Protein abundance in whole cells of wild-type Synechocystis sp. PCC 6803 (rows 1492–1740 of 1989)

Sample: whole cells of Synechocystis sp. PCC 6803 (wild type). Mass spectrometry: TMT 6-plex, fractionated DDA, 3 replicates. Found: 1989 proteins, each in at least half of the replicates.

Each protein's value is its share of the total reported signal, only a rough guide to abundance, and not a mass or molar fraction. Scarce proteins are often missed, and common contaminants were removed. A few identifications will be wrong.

* slr1814 – Slr1814 protein [110 ppm]
* ssl1762 – hypothetical protein [110 ppm]
* dnaJ2 – Chaperone protein DnaJ 2 [110 ppm]
* sll0590 – unknown protein [110 ppm]
* slr6110 – putative signalling protein [110 ppm]
* sll1258 – dCTP deaminase [110 ppm]
* slr1437 – unknown protein [110 ppm]
* sll1713 – histidinol-phosphate aminotransferase [110 ppm]
* slr1287 – Slr1287 protein [110 ppm]
* slr1210 – unknown protein [110 ppm]
* sll1377 – Beta-monoglucosyldiacylglycerol synthase [100 ppm]
* sll1360 – DNA polymerase III subunit gamma/tau [100 ppm]
* slr1235 – Slr1235 protein [100 ppm]
* sll0034 – putative carboxypeptidase [100 ppm]
* slr1145 – Monocomponent sodium-dependent glutamate permease GltS [100 ppm]
* slr1717 – Uncharacterized protein slr1717 [100 ppm]
* cysE – Serine acetyltransferase [100 ppm]
* sll0827 – Sll0827 protein [100 ppm]
* sll0563 – unknown protein [100 ppm]
* slr1098 – Slr1098 protein [100 ppm]
* ftrV – Ferredoxin-thioredoxin reductase, variable chain [100 ppm]
* sll0488 – Sll0488 protein [100 ppm]
* slr1629 – Uncharacterized RNA pseudouridine synthase slr1629 [100 ppm]
* sll1224 – hydrogenase subunit of the bidirectional hydrogenase [100 ppm]
* slr1888 – 4-hydroxybutyrate coenzyme A transferase. [100 ppm]
* slr0724 – HtaR suppressor protein homolog [100 ppm]
* slr0708 – periplasmic protein, function unknown [100 ppm]
* sll0925 – Uncharacterized protein sll0925 [100 ppm]
* sll0470 – Sll0470 protein [100 ppm]
* ispD – 2-C-methyl-D-erythritol 4-phosphate cytidylyltransferase [100 ppm]
* slr1870 – Slr1870 protein [99 ppm]
* sll1696 – Sll1696 protein [99 ppm]
* slr0254 – Slr0254 protein [99 ppm]
* slr0377 – unknown protein [99 ppm]
* slr0948 – Slr0948 protein [99 ppm]
* slr1384 – Slr1384 protein [99 ppm]
* slr0541 – probable amidotransferase [99 ppm]
* slr2080 – Slr2080 protein [98 ppm]
* slr1564 – group 3 RNA polymerase sigma factor [98 ppm]
* rsmA – Ribosomal RNA small subunit methyltransferase A [98 ppm]
* sll1940 – Sll1940 protein [98 ppm]
* sbpA – Sulfate-binding protein [98 ppm]
* sll1103 – integral membrane protein (large) of a TRAP-type permease that mediates sodium-dependent glutamate transport GtrB [98 ppm]
* sll0157 – Sll0157 protein [97 ppm]
* sll5066 – probable plasmid partitioning protein, ParA family [97 ppm]
* ydiU – Protein nucleotidyltransferase YdiU [97 ppm]
* slr0168 – unknown protein [96 ppm]
* slr1916 – probable esterase [96 ppm]
* sll7028 – Sll7028 protein [96 ppm]
* mutM – Formamidopyrimidine-DNA glycosylase [96 ppm]
* slr0298 – FraH protein homolog [96 ppm]
* sll1084 – Sll1084 protein [95 ppm]
* sll0400 – Uncharacterized protein sll0400 [95 ppm]
* folP – Dihydropteroate synthase [95 ppm]
* slr0171 – photosystem I assembly related protein Ycf37 [95 ppm]
* cbiX – Sirohydrochlorin cobaltochelatase [94 ppm]
* hemH – Ferrochelatase [94 ppm]
* sll1193 – Sll1193 protein [94 ppm]
* slr1169 – unknown protein [93 ppm]
* cry – Cryptochrome DASH [93 ppm]
* slr0144 – Slr0144 protein [93 ppm]
* ssr3341 – Ssr3341 protein [93 ppm]
* slr1982 – two-component response regulator CheY subfamily [93 ppm]
* sll5052 – similar to exopolysaccharide export protein [93 ppm]
* sll1664 – probable glycosyl transferase [92 ppm]
* mnmE – tRNA modification GTPase MnmE [92 ppm]
* sll1858 – unknown protein [92 ppm]
* slr0822 – cation-transporting P-type ATPase PacL [92 ppm]
* pta – Phosphate acetyltransferase [91 ppm]
* chlN – Light-independent protochlorophyllide reductase subunit N [91 ppm]
* slr2019 – ATP-binding protein of ABC transporter [91 ppm]
* sll1318 – Sll1318 protein [91 ppm]
* slr0229 – Uncharacterized oxidoreductase slr0229 [90 ppm]
* sll2009 – processing protease [90 ppm]
* ssr9004 – hypothetical protein [90 ppm]
* sll0546 – Uncharacterized protein sll0546 [89 ppm]
* queF – NADPH-dependent 7-cyano-7-deazaguanine reductase [89 ppm]
* slr1150 – unknown protein [89 ppm]
* arsI2/arsI1 – Arsenate reductase ArsI2 [89 ppm]
* sll0833 – probable oligopeptides ABC transporter permease protein [89 ppm]
* cmpB – Bicarbonate transport system permease protein CmpB [89 ppm]
* slr1425 – Slr1425 protein [89 ppm]
* slr1331 – periplasmic processing protease [89 ppm]
* slr1232 – unknown protein [89 ppm]
* sll1229 – two-component hybrid sensor and regulator [89 ppm]
* slr1200 – urea transport system permease protein [88 ppm]
* slr2103 – Slr2103 protein [88 ppm]
* sll0823 – probable succinate dehydrogenase iron-sulfur protein [88 ppm]
* pth – Peptidyl-tRNA hydrolase [88 ppm]
* sll1372 – Sll1372 protein [87 ppm]
* slr0651 – Slr0651 protein [87 ppm]
* slr0640 – two-component sensor histidine kinase [87 ppm]
* psb34 – Photosystem II assembly protein Psb34 [87 ppm]
* glsA – Glutaminase [86 ppm]
* sll1135 – unknown protein [86 ppm]
* slr0727 – unknown protein [86 ppm]
* slr1259 – Slr1259 protein [86 ppm]
* sll1186 – Sll1186 protein [86 ppm]
* slr0941 – Slr0941 protein [86 ppm]
* sll1395 – dTDP-6-deoxy-L-mannose-dehydrogenase [85 ppm]
* sll0449 – unknown protein [85 ppm]
* chlL – Light-independent protochlorophyllide reductase iron-sulfur ATP-binding protein [85 ppm]
* sll1683 – lysine decarboxylase [85 ppm]
* slr2041 – probable two-component response regulator [85 ppm]
* slr0903 – Uncharacterized protein slr0903 [85 ppm]
* sll0938 – aspartate transaminase [85 ppm]
* slr1206 – Slr1206 protein [85 ppm]
* sll1495 – Sll1495 protein [85 ppm]
* sll0498 – Sll0498 protein [85 ppm]
* slr1429 – Slr1429 protein [85 ppm]
* sll0507 – probable cation transporter [84 ppm]
* mraY – Phospho-N-acetylmuramoyl-pentapeptide-transferase [84 ppm]
* thf1 – Protein Thf1 [84 ppm]
* ssl0312 – Ssl0312 protein [84 ppm]
* slr1828 – ferredoxin, petF-like protein [84 ppm]
* slr7054 – unknown protein [84 ppm]
* slr1315 – Slr1315 protein [83 ppm]
* ccsB – Cytochrome c biogenesis protein CcsB [83 ppm]
* sll0178 – Sll0178 protein [83 ppm]
* menG – 2-phytyl-1,4-naphtoquinone methyltransferase [83 ppm]
* cobQ – Cobyric acid synthase [83 ppm]
* htrA – Putative serine protease HtrA [82 ppm]
* sll1247 – Uncharacterized protein sll1247 [82 ppm]
* slr1234 – Uncharacterized HIT-like protein slr1234 [82 ppm]
* sll1382 – ferredoxin, petF-like protein [82 ppm]
* sll1733 – NADH dehydrogenase subunit 4 (involved in low CO2-inducible, high affinity CO2 uptake) [82 ppm]
* slr1764 – Uncharacterized protein slr1764 [81 ppm]
* slr1300 – Uncharacterized protein slr1300 [80 ppm]
* slr0816 – Slr0816 protein [80 ppm]
* sll5042 – probable sulfotransferase [80 ppm]
* murQ – N-acetylmuramic acid 6-phosphate etherase [80 ppm]
* slr1972 – Uncharacterized PIN and TRAM-domain containing protein slr1972 [79 ppm]
* slr0885 – Slr0885 protein [78 ppm]
* psbE – Cytochrome b559 subunit alpha [78 ppm]
* slr0630 – Slr0630 protein [78 ppm]
* slr1097 – Slr1097 protein [78 ppm]
* slr1368 – precorrin decarbocylase [78 ppm]
* slr1362 – Slr1362 protein [78 ppm]
* slr1687 – Slr1687 protein [78 ppm]
* sll0243 – unknown protein [77 ppm]
* slr0586 – Slr0586 protein [77 ppm]
* sll0875 – Uncharacterized membrane protein sll0875 [77 ppm]
* slr0658 – unknown protein [77 ppm]
* slr6016 – unknown protein [77 ppm]
* sll1387 – serine/threonine protein phosphatase PppA [77 ppm]
* ssl3549 – Ssl3549 protein [76 ppm]
* sll0436 – Sll0436 protein [76 ppm]
* slr0443 – Slr0443 protein [76 ppm]
* slr1573 – Purine nucleoside phosphorylase slr1573 [76 ppm]
* sll0760 – hypothetical protein YCF38 [76 ppm]
* slr0591 – ribonucleoside-diphosphate reductase beta chain [76 ppm]
* slr0362 – Slr0362 protein [75 ppm]
* slr1095 – Slr1095 protein [75 ppm]
* sll1354 – single-strand-DNA-specific exonuclease RecJ [75 ppm]
* sll1866 – L-threonylcarbamoyladenylate synthase [75 ppm]
* slr0607 – Slr0607 protein [75 ppm]
* obg – GTPase Obg [75 ppm]
* sll0021 – probable exonuclease [75 ppm]
* slr0328 – Putative low molecular weight protein-tyrosine-phosphatase slr0328 [75 ppm]
* slr1610 – putative C-3 methyl transferase [74 ppm]
* sepF – Cell division protein SepF [74 ppm]
* slr1704 – Slr1704 protein [74 ppm]
* slr1467 – precorrin isomerase [74 ppm]
* slr1230 – Universal stress protein Slr1230 [74 ppm]
* slr1396 – unknown protein [74 ppm]
* spkD – Serine/threonine-protein kinase D [74 ppm]
* ndhD1 – NAD(P)H-quinone oxidoreductase chain 4-1 [74 ppm]
* sll1831 – glycolate oxidase subunit, (Fe-S)protein [73 ppm]
* sll1956 – Sll1956 protein [73 ppm]
* slr0222 – two-component hybrid sensor and regulator [73 ppm]
* slr2013 – Slr2013 protein [73 ppm]
* slr0582 – unknown protein [72 ppm]
* slr7080 – unknown protein [72 ppm]
* slr0666 – unknown protein [72 ppm]
* sll8002 – Sll8002 protein [72 ppm]
* slr1851 – Uncharacterized protein slr1851 [72 ppm]
* rbfA – Ribosome-binding factor A [72 ppm]
* sll0038 – positive phototaxis protein, two-component response regulator PatA subfamily [72 ppm]
* sll1512 – Uncharacterized HTH-type transcriptional regulator sll1512 [72 ppm]
* slr0105 – Slr0105 protein [72 ppm]
* slr0728 – Slr0728 protein [72 ppm]
* slr1776 – high affinity sulfate transporter [72 ppm]
* slr9101 – replication protein A [71 ppm]
* sll1957 – transcriptional regulator [71 ppm]
* slr0302 – unknown protein [71 ppm]
* slr1917 – Slr1917 protein [71 ppm]
* sll0268 – Sll0268 protein [71 ppm]
* sll0100 – Probable hydrolase sll0100 [70 ppm]
* slr1933 – dTDP-4-dehydrorhamnose 3,5-epimerase [70 ppm]
* rcp1 – Response regulator Rcp1 [70 ppm]
* lipA1 – Lipoyl synthase 1 [70 ppm]
* ssr3122 – Uncharacterized protein ssr3122 [69 ppm]
* slr0104 – Uncharacterized protein slr0104 [69 ppm]
* slr1041 – two-component response regulator PatA subfamily [69 ppm]
* sll0325 – Sll0325 protein [69 ppm]
* sll1573 – Sll1573 protein [69 ppm]
* slr0937 – unknown protein [68 ppm]
* bioF – Putative 8-amino-7-oxononanoate synthase [68 ppm]
* slr0734 – Slr0734 protein [68 ppm]
* slr5024 – Slr5024 protein [68 ppm]
* sll1138 – Sll1138 protein [68 ppm]
* sll5048 – probable glycosyltransferase [67 ppm]
* sll1142 – Sll1142 protein [66 ppm]
* sll1737 – Tic20 family protein [66 ppm]
* sll2003 – Sll2003 protein [66 ppm]
* sll7063 – unknown protein [65 ppm]
* trmB – tRNA (guanine-N(7)-)-methyltransferase [65 ppm]
* sll1950 – unknown protein [65 ppm]
* trpE2 – Anthranilate synthase component I-like protein [65 ppm]
* dnaA – Chromosomal replication initiator protein DnaA [64 ppm]
* slr0915 – putative endonuclease [encoded in trnfM-intron: 2791054 - 2791708] [64 ppm]
* ssl0787 – unknown protein [64 ppm]
* sll1477 – Sll1477 protein [63 ppm]
* slr1178 – Slr1178 protein [63 ppm]
* slr0482 – unknown protein [63 ppm]
* slr1875 – Uncharacterized protein slr1875 [63 ppm]
* slr1820 – Slr1820 protein [63 ppm]
* MgdE – Monoglucosyldiacylglycerol epimerase [62 ppm]
* ureF – Urease accessory protein UreF [62 ppm]
* slr1826 – Slr1826 protein [62 ppm]
* secE – Protein translocase subunit SecE [62 ppm]
* sll1020 – probable glycosyltransferase [62 ppm]
* ssl6023 – unknown protein [62 ppm]
* slr2081 – prephenate dehydrogenase [62 ppm]
* sll1886 – Sll1886 protein [61 ppm]
* sll1732 – NADH dehydrogenase subunit 5 (involved in low CO2-inducible, high affinity CO2 uptake) [61 ppm]
* ssl0467 – unknown protein [61 ppm]
* ccsA – Cytochrome c biogenesis protein CcsA [61 ppm]
* ssr2857 – mercuric transport protein periplasmic component precursor [61 ppm]
* rimO – Ribosomal protein uS12 methylthiotransferase RimO [61 ppm]
* sll1869 – probable dioxygenase, Rieske iron-sulfur component [60 ppm]
* slr1927 – Slr1927 protein [60 ppm]
* sll1662 – probable prephenate dehydratase [60 ppm]
* ssl0294 – UPF0426 protein ssl0294 [59 ppm]
* lnt – Apolipoprotein N-acyltransferase [59 ppm]
* hik34 – Sensor histidine kinase Hik34 [59 ppm]
* sll0499 – Sll0499 protein [59 ppm]
* sll0911 – unknown protein [58 ppm]
* slr0643 – Slr0643 protein [58 ppm]
* slr0769 – Slr0769 protein [58 ppm]
* slr0880 – similar to fibronectin binding protein [58 ppm]
* menD – 2-succinyl-5-enolpyruvyl-6-hydroxy-3-cyclohexene-1-carboxylate synthase [57 ppm]
* sll0980 – unknown protein [57 ppm]
* slr0309 – Uncharacterized methyltransferase slr0309 [57 ppm]
* slr1895 – Slr1895 protein [57 ppm]
* sll5050 – probable glycosyltransferase [57 ppm]
* slr1505 – unknown protein [57 ppm]
* sll1002 – hypothetical protein YCF22 [56 ppm]
* sll8007 – unknown protein [56 ppm]